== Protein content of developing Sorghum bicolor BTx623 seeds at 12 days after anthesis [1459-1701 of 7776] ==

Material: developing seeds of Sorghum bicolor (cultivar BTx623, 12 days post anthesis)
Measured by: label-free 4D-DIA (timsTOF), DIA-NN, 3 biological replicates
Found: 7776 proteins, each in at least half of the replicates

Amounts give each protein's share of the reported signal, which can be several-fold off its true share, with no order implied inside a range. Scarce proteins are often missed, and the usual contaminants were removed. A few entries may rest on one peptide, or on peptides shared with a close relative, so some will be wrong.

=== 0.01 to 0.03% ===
atpE, ATP synthase epsilon chain, chloroplastic [A1E9T0]
atpF, ATP synthase subunit b, chloroplastic [A1E9S0]
CYP73A33, Trans-cinnamate 4-monooxygenase [Q94IP1]
NBP35, Cytosolic Fe-S cluster assembly factor NBP35 [A0A194YQR3]
Rca2, Ribulose bisphosphate carboxylase/oxygenase activase, chloroplastic [C5Y1T5]
RSZ21, Arginine/serine-rich splicing factor RSZ21 transcript I [C5Z5V6]
SORBI_3001G010100, STI1/HOP DP domain-containing protein [C5WS25]
SORBI_3001G011300, Uncharacterized protein [C5WSV7]
SORBI_3001G016900, Uncharacterized protein [A0A1B6QGV3]
SORBI_3001G021000, Nicotinate phosphoribosyltransferase [A0A1Z5S4J4]
SORBI_3001G042000, Uncharacterized protein [C5WW06]
SORBI_3001G046100, Small ribosomal subunit protein uS5 [C5WW47]
SORBI_3001G062300, Uncharacterized protein [C5WY36]
SORBI_3001G073600, 4Fe-4S ferredoxin-type domain-containing protein [A0A1B6QHQ5]
SORBI_3001G082000, Zinc finger ZPR1-type domain-containing protein [C5X055]
SORBI_3001G083600, Uncharacterized protein [C5X070]
SORBI_3001G093300, GOLD domain-containing protein [C5X178]
SORBI_3001G110600, TOG domain-containing protein [A0A1B6QID6]
SORBI_3001G132600, Inositol hexakisphosphate and diphosphoinositol-pentakisphosphate kinase [A0A1B6QIS3]
SORBI_3001G155400, Translation initiation factor eIF2B subunit delta [C5WR65]
SORBI_3001G200800, Bifunctional inhibitor/plant lipid transfer protein/seed storage helical domain-containing protein [C5WWD1]
SORBI_3001G202500, Cytochrome b5 heme-binding domain-containing protein [C5WWE2]
SORBI_3001G206900, BRO1 domain-containing protein [A0A1Z5S6W9]
SORBI_3001G209200, Basic secretory protease [C5WXD6]
SORBI_3001G287800, Arf-GAP domain-containing protein [C5WRB2]
SORBI_3001G288900, Mitochondrial carnitine/acylcarnitine carrier-like protein [C5WRC1]
SORBI_3001G292200, Dynamin-related protein 1E [A0A1B6QLU6]
SORBI_3001G298300, Autophagy-related protein 3 [A0A1B6QLX0]
SORBI_3001G315700, Mitogen-activated protein kinase [C5WUG0]
SORBI_3001G330700, PRISE-like Rossmann-fold domain-containing protein [C5WNI2]
SORBI_3001G348100, Acetyl-CoA C-acetyltransferase [A0A1B6QMR1]
SORBI_3001G396000, Probable glutamyl endopeptidase, chloroplastic [A0A1Z5S9Z3]
SORBI_3001G413900, P-type Ca(2+) transporter [C5WP97]
SORBI_3001G426600, SH3 domain-containing protein [A0A1B6QP81]
SORBI_3001G433700, Chorismate synthase [C5WQV1]
SORBI_3001G445500, Coatomer subunit gamma [A0A1Z5SAK4]
SORBI_3001G478000, Protein CutA, chloroplastic [A0A1Z5SAZ7]
SORBI_3001G478100, Peptidase A1 domain-containing protein [A0A1B6QQ39]
SORBI_3001G493400, DNA/RNA-binding protein Alba-like domain-containing protein [A0A1B6QQB4]
SORBI_3001G493600, Uncharacterized protein [A0A1B6QQB8]
SORBI_3001G516600, 4-coumarate--CoA ligase [C5WZV3]
SORBI_3001G527100, Large ribosomal subunit protein uL11c [C5X0W2]
SORBI_3001G540100, Branched-chain-amino-acid aminotransferase [A0A1B6QR59]
SORBI_3002G045300, E2 ubiquitin-conjugating enzyme [C5XAB9]
SORBI_3002G056200, 40S ribosomal protein S15 [C5XB53]
SORBI_3002G072300, Survival protein SurE-like phosphatase/nucleotidase domain-containing protein [C5XCP3]
SORBI_3002G088100, Mitochondrial import inner membrane translocase subunit [A0A1W0W304]
SORBI_3002G123100, Alpha-galactosidase [A0A1W0W3H0]
SORBI_3002G227500, Protein transport protein SEC23 [C5X2D2]
SORBI_3002G255600, glucan endo-1,3-beta-D-glucosidase [C5X4N0]
SORBI_3002G271800, HpcH/HpaI aldolase/citrate lyase domain-containing protein [C5X649]
SORBI_3002G281800, DSBA-like thioredoxin domain-containing protein [A0A1W0W666]
SORBI_3002G322000, Sugar phosphate transporter domain-containing protein [A0A1W0W6J5]
SORBI_3002G325300, Phospholipid/glycerol acyltransferase domain-containing protein [A0A1W0W6S1]
SORBI_3002G333600, UspA domain-containing protein [C5XAX1]
SORBI_3002G343600, Leucine-rich repeat-containing N-terminal plant-type domain-containing protein [C5XBP7]
SORBI_3002G348400, Adenylyl-sulfate kinase [C5XCB7]
SORBI_3002G361400, FRIGIDA-like protein [C5XD59]
SORBI_3002G378800, GRAM domain-containing protein [C5X2G7]
SORBI_3002G392700, Xylulose kinase [C5X3D5]
SORBI_3002G417800, Alpha-galactosidase [C5X5L7]
SORBI_3003G029600, Coatomer subunit alpha [A0A1B6Q117]
SORBI_3003G078800, PB1 domain-containing protein [C5XQP4]
SORBI_3003G079100, Mandelate racemase/muconate lactonizing enzyme C-terminal domain-containing protein [A0A1W0VW52]
SORBI_3003G116900, Dynein light chain [A0A1W0VWX5]
SORBI_3003G138900, Aminotransferase class V domain-containing protein [A0A1B6Q309]
SORBI_3003G148400, Pectinesterase [C5XIT6]
SORBI_3003G148900, PUA domain-containing protein [A0A1B6Q3F1]
SORBI_3003G150200, Serine aminopeptidase S33 domain-containing protein [C5XIW4]
SORBI_3003G161800, Uncharacterized protein [C5XKI4]
SORBI_3003G195000, AAA+ ATPase domain-containing protein [C5XNS5]
SORBI_3003G219700, Uncharacterized protein [A0A1B6Q4P7]
SORBI_3003G225200, non-specific serine/threonine protein kinase [C5XR62]
SORBI_3003G227800, Cytochrome P450 [A0A1B6Q4T9]
SORBI_3003G273400, Glycylpeptide N-tetradecanoyltransferase [C5XHN6]
SORBI_3003G316300, Insulin degrading enzyme [C5XLP1]
SORBI_3003G369500, MPN domain-containing protein [C5XR81]
SORBI_3003G388251, Uncharacterized protein [A0A1W0W0Z8]
SORBI_3003G401000, AP-4 complex subunit epsilon [C5XG75]
SORBI_3003G404500, Dynamin-related protein 3A [C5XGA4]
SORBI_3003G415300, Knottins-like domain-containing protein [A0A1B6Q825]
SORBI_3003G419100, MSP domain-containing protein [C5XHP5]
SORBI_3003G430100, Uncharacterized protein [C5XIH4]
SORBI_3003G432500, SRP54-type proteins GTP-binding domain-containing protein [C5XIJ9]
SORBI_3004G024600, Lil3 protein [C5XT69]
SORBI_3004G054600, hydroxymethylbilane synthase [A0A1Z5RL09]
SORBI_3004G055500, Inositol-1-monophosphatase [C5XW38]
SORBI_3004G078700, TBCC domain-containing protein 1 [C5XXG3]
SORBI_3004G083000, CRAL-TRIO domain-containing protein [A0A1Z5RMH5]
SORBI_3004G107600, Prefoldin subunit 6 [C5XZ05]
SORBI_3004G115800, Sec20 C-terminal domain-containing protein [C5XZH4]
SORBI_3004G162500, SAM domain-containing protein [C5XTC2]
SORBI_3004G190200, Aldose 1-epimerase [C5XVP8]
SORBI_3004G202100, Isopropylmalate dehydrogenase-like domain-containing protein [C5XWJ7]
SORBI_3004G211833, Cytochrome c oxidase subunit [A0A1Z5RNH5]
SORBI_3004G216800, Nucleolar protein 10 [C5XXQ4]
SORBI_3004G238500, Geranylgeranyl diphosphate reductase, chloroplastic [C5XYT6]
SORBI_3004G265700, RING-type domain-containing protein [A0A1Z5RPL6]
SORBI_3004G275700, MHD domain-containing protein [C5Y0S2]
SORBI_3004G290000, Tripeptidyl-peptidase 2 [C5Y1E8]
SORBI_3004G307100, Peptidase M16C associated domain-containing protein [A0A194YTJ5]
SORBI_3004G344500, Tubulin-specific chaperone A [C5XVW0]
SORBI_3004G345500, Probable voltage-gated potassium channel subunit beta [C5XVW9]
SORBI_3004G356900, RNA helicase [C5XWR4]
SORBI_3005G030600, RNA polymerase subunit H/Rpb5 C-terminal domain-containing protein [C5Y4H1]
SORBI_3005G058400, Uncharacterized protein [A0A1Z5RHG8]
SORBI_3005G110800, Wound-induced basic protein [C5Y267]
SORBI_3005G120700, Ubiquitin-like 1-activating enzyme E1A [C5Y2L6]
SORBI_3005G180800, Thioredoxin domain-containing protein [C5Y5X8]
SORBI_3005G207500, AAA+ ATPase domain-containing protein [A0A1B6PTS3]
SORBI_3005G216300, Splicing factor U2af large subunit [C5Y7Z5]
SORBI_3006G008700, sulfate adenylyltransferase [A0A1Z5RBG0]
SORBI_3006G009000, VWFA domain-containing protein [C5YBP8]
SORBI_3006G013800, CBS domain-containing protein [C5YC43]
SORBI_3006G029000, Nicotiana lesion-inducing like [A0A1Z5RBY8]
SORBI_3006G029800, Lactoylglutathione lyase [A0A1B6PJQ8]
SORBI_3006G030800, Glucose-6-phosphate 1-dehydrogenase [C5YD77]
SORBI_3006G077200, ubiquitinyl hydrolase 1 [C5YGD1]
SORBI_3006G089700, Bifunctional inhibitor/plant lipid transfer protein/seed storage helical domain-containing protein [C5Y8V1]
SORBI_3006G109500, Aldehyde dehydrogenase domain-containing protein [A0A1B6PLD6]
SORBI_3006G124900, MI domain-containing protein [C5YAV4]
SORBI_3006G157000, Expansin-like EG45 domain-containing protein [A0A1Z5RE38]
SORBI_3006G161400, STI1 domain-containing protein [C5YCZ1]
SORBI_3006G165400, Glutamate dehydrogenase [C5YD28]
SORBI_3006G170200, acetylglutamate kinase [A0A1Z5REB6]
SORBI_3006G210500, Uncharacterized protein [A0A1B6PMZ2]
SORBI_3006G233300, RRM domain-containing protein [C5Y8W3]
SORBI_3006G247900, phosphoribosylformylglycinamidine synthase [A0A1B6PNR5]
SORBI_3006G256300, leucine--tRNA ligase [C5Y9Z7]
SORBI_3006G271300, C2 domain-containing protein [C5YAM4]
SORBI_3006G275000, Uncharacterized protein [C5YB02]
SORBI_3006G278700, Uncharacterized protein [A0A1B6PPA5]
SORBI_3007G017400, RRM domain-containing protein [A0A1B6PEZ6]
SORBI_3007G019000, Small ribosomal subunit protein uS15 N-terminal domain-containing protein [C5YMC5]
SORBI_3007G038600, monodehydroascorbate reductase (NADH) [A0A1B6PFE9]
SORBI_3007G042300, TMPIT-like protein [C5YGW5]
SORBI_3007G068500, Tyrosinase copper-binding domain-containing protein [C5YIC4]
SORBI_3007G087000, glucose-6-phosphate 1-epimerase [C5YJF5]
SORBI_3007G120401, Band 7 domain-containing protein [A0A1B6PHN3]
SORBI_3007G140700, NADP-dependent glyceraldehyde-3-phosphate dehydrogenase [C5YLK6]
SORBI_3007G166300, malate dehydrogenase (NADP(+)) [C5YMV5]
SORBI_3007G183300, DUF7725 domain-containing protein [C5YH84]
SORBI_3007G188600, glycine--tRNA ligase [A0A1Z5RAK5]
SORBI_3007G226800, Glutamate/malate translocator [C5YJR5]
SORBI_3008G019532, homoserine dehydrogenase [C5YQR0]
SORBI_3008G039900, Glycine cleavage system P protein [C5YS41]
SORBI_3008G047000, Actin-1 [A0A1B6PBJ7]
SORBI_3008G063100, Thioredoxin domain-containing protein [C5YT85]
SORBI_3008G068850, Uncharacterized protein [A0A1Z5R698]
SORBI_3008G092600, HECT-type E3 ubiquitin transferase [A0A1Z5R6K4]
SORBI_3008G098900, ubiquitinyl hydrolase 1 [C5YNS5]
SORBI_3008G103900, RRM domain-containing protein [C5YNX7]
SORBI_3008G107800, DM2 domain-containing protein [C5YP21]
SORBI_3008G111600, Histidine kinase/HSP90-like ATPase domain-containing protein [A0A1B6PCZ0]
SORBI_3008G114300, Uncharacterized protein [A0A1B6PD09]
SORBI_3008G116000, shikimate dehydrogenase (NADP(+)) [A0A1B6PD58]
SORBI_3008G118200, Golgin candidate 6 [C5YPE0]
SORBI_3008G130400, Prefoldin subunit 3 [C5YPT7]
SORBI_3008G159300, Uncharacterized protein [A0A1B6PE07]
SORBI_3008G160500, CRC domain-containing protein [C5YRG9]
SORBI_3009G003700, Uncharacterized protein [C5YY05]
SORBI_3009G020900, P-type Ca(2+) transporter [C5YYZ2]
SORBI_3009G030400, protein-tyrosine-phosphatase [A0A1B6P6G2]
SORBI_3009G045100, Pyridoxal phosphate homeostasis protein [C5Z044]
SORBI_3009G046100, phenylalanine--tRNA ligase [C5Z055]
SORBI_3009G054600, Dihydrolipoyl dehydrogenase [C5Z0N4]
SORBI_3009G055400, Uncharacterized protein [C5Z0P0]
SORBI_3009G060400, DUF1421 domain-containing protein [C5Z130]
SORBI_3009G062800, transketolase [A0A1B6P733]
SORBI_3009G066900, Uncharacterized protein [C5YU66]
SORBI_3009G070800, Acid phosphatase [A0A1B6P780]
SORBI_3009G075800, Serine/threonine-protein phosphatase 5 [C5YUM3]
SORBI_3009G124000, Uncharacterized protein [C5YXG7]
SORBI_3009G128400, Peptide N-acetyl-beta-D-glucosaminyl asparaginase amidase A N-terminal domain-containing protein [C5YXK9]
SORBI_3009G131300, Cation-transporting ATPase [A0A1B6P8S6]
SORBI_3009G147800, CRAL-TRIO domain-containing protein [A0A1Z5R2T2]
SORBI_3009G156200, CBM20 domain-containing protein [C5YYU1]
SORBI_3009G169000, pyruvate decarboxylase [C5YZE5]
SORBI_3009G173700, Expansin [C5YZS5]
SORBI_3009G201700, dolichyl-diphosphooligosaccharide--protein glycotransferase [C5Z1B6]
SORBI_3009G214100, Uncharacterized protein [C5YUU6]
SORBI_3009G215300, Fiber protein Fb11 [C5YUV8]
SORBI_3009G217000, J domain-containing protein [C5YUV0]
SORBI_3009G233200, Sucrose-phosphate synthase [A0A1Z5R3R6]
SORBI_3009G240600, Phospholipase A1 [A0A1B6PA80]
SORBI_3009G246950, RRM domain-containing protein [A0A1Z5R404]
SORBI_3009G255600, DNA damage-binding protein 1 [A0A1B6PAL8]
SORBI_3010G003300, BAG domain-containing protein [C5Z242]
SORBI_3010G051100, protein disulfide-isomerase [C5Z4V3]
SORBI_3010G059200, Cystathionine beta-lyase, chloroplastic [A0A194YHJ3]
SORBI_3010G076800, Ferredoxin-thioredoxin reductase catalytic chain, chloroplastic [C5Z6B7]
SORBI_3010G088300, Serine/threonine-protein phosphatase 2A activator [C5Z6X6]
SORBI_3010G090500, C2 domain-containing protein [A0A194YI36]
SORBI_3010G095200, GST N-terminal domain-containing protein [A0A194YI68]
SORBI_3010G097600, LIM zinc-binding domain-containing protein [C5Z7H7]
SORBI_3010G136300, Uncharacterized protein [A0A194YJ10]
SORBI_3010G150900, DUF7722 domain-containing protein [C5Z3K7]
SORBI_3010G192600, TBCC domain-containing protein 1 [A0A194YK89]
SORBI_3010G205200, Purple acid phosphatase [A0A194YKI3]
SORBI_3010G220900, Thioredoxin domain-containing protein [A0A1W0VU68]
SORBI_3010G223200, AAA+ ATPase domain-containing protein [A0A194YKU6]
SORBI_3010G239800, Nudix hydrolase domain-containing protein [C5Z8E1]
SORBI_3010G245800, Peroxidase [C5Z8S7]
SORBI_3010G249600, L-dopachrome isomerase [C5Z8V5]
SORBI_3010G251200, UDP-sugar pyrophosphorylase [A0A194YLE3]
SORBI_3010G256200, CUE domain-containing protein [C5Z9A8]
SORBI_3010G259900, Ribosomal protein eL8/eL30/eS12/Gadd45 domain-containing protein [C5Z9E0]
SORBI_3010G266500, BRISC and BRCA1-A complex member 2 [A0A1W0VV28]

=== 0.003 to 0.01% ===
SORBI_3001G012100, Uncharacterized protein [A0A1Z5S3U3]
SORBI_3001G042500, Hexosyltransferase [C5WW09]
SORBI_3001G145500, Trafficking protein particle complex subunit [C5WQD7]
SORBI_3001G173500, DSBA-like thioredoxin domain-containing protein [C5WT92]
SORBI_3001G196300, Cytochrome P450 84A1 [C5WW82]
SORBI_3001G286200, NADH dehydrogenase [ubiquinone] 1 beta subcomplex subunit 10-B [C5WQR1]
SORBI_3001G389200, Endoplasmic reticulum vesicle transporter C-terminal domain-containing protein [C5X1T1]
SORBI_3001G441200, Translocase of chloroplast [A0A1B6QPF0]
SORBI_3002G261800, Uncharacterized protein [C5X5C4]
SORBI_3002G268200, alpha-L-fucosidase [C5X5H5]
SORBI_3002G335600, Eukaryotic translation initiation factor 4G [A0A1B6QEW9]
SORBI_3002G403000, Peptidase A1 domain-containing protein [C5X470]
SORBI_3002G421300, PH domain-containing protein [A0A1B6QGF1]
SORBI_3003G038600, Phosducin domain-containing protein [C5XMK8]
SORBI_3003G214900, Protein kinase domain-containing protein [C5XQD5]
SORBI_3003G428200, Protein MEMO1 [C5XHX7]
SORBI_3003G428400, beta-galactosidase [A0A1B6Q873]
SORBI_3004G142800, Cysteine proteinase [C5Y171]
SORBI_3004G272400, AAA+ ATPase domain-containing protein [C5Y0F6]
SORBI_3004G353800, SMP-LTD domain-containing protein [A0A194YT34]
SORBI_3004G354600, DUF6817 domain-containing protein [A0A1Z5RRI9]
SORBI_3005G102800, Carboxypeptidase [C5Y1W9]
SORBI_3005G153600, Knottin scorpion toxin-like domain-containing protein [A0A1B6PSP8]
SORBI_3005G172800, DUF629 domain-containing protein [A0A1Z5RJE1]
SORBI_3006G004300, Pectinesterase inhibitor domain-containing protein [C5YBA9]
SORBI_3006G106200, Uncharacterized protein [C5Y9U1]
SORBI_3006G282200, Dolichyl-diphosphooligosaccharide--protein glycosyltransferase subunit 1 [A0A1B6PPD4]
SORBI_3007G190800, Mitochondrial import inner membrane translocase subunit [C5YHQ3]
SORBI_3008G024800, Bis(5'-adenosyl)-triphosphatase [A0A1B6PB01]
SORBI_3008G103200, Prolyl endopeptidase [A0A1B6PCY6]
SORBI_3008G182100, Embryo surrounding factor 1 brassicaceae domain-containing protein [A0A1B6PEH7]
SORBI_3009G068000, Late embryogenesis abundant protein [C5YU74]
SORBI_3009G220000, threonine synthase [A0A1Z5R4U4]
SORBI_3010G188400, RING-type domain-containing protein [A0A194YK58]
SORBI_3010G233500, Cysteine proteinase [C5Z872]